Title: Macaca fascicularis EGM_11087 (Serotransferrin) [G7NXY9]

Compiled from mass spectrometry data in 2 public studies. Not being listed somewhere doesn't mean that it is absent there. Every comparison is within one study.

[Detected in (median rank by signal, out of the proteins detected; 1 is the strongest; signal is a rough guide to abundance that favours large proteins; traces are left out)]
- spinal cord; no. 65 of 5200 (1 study)
- cerebral cortex; no. 400 of 5300 (1 study)
- liver; no. 950 of 4300 (1 study)